**Adenosine deaminase domain-containing protein 2 (Adad2), Mus musculus**

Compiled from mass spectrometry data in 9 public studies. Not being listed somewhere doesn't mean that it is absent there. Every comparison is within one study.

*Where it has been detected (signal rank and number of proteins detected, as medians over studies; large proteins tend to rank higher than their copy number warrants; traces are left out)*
- round spermatids; #2200 of 6100 (2 studies, 2100 to 2300)
- testis; #3300 of 7200 (4 studies, 2900 to 3800)
- spermatocytes; #4700 of 7000 (1 study)

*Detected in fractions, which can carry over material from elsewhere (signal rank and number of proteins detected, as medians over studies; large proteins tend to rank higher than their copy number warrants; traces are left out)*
- pachytene/diplotene/diakinesis spermatocytes, chromatin; #370 of 2000 (1 study)

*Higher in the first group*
- postnatal day 5 vs day 2 — oocytes isolated from mouse ovaries — 1.9x (n=6)
- early pachytene vs zygotene spermatocytes — sorted male germ cells from mouse testis — 4.1x (n=3)

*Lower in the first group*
- postnatal day 15 vs day 10 — oocytes isolated from mouse ovaries — quantified only in P10 (n=6)
- round spermatids vs late diplotene spermatocytes — sorted male germ cells from mouse testis — 1.8x (n=3)

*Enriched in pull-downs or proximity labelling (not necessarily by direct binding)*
- FLAG-ADAD2 pull-down from transgenic mice vs wild-type control pull-down — anti-FLAG pull-downs from testis of adult mice — quantified only in FLAG-ADAD2 bait (n=2)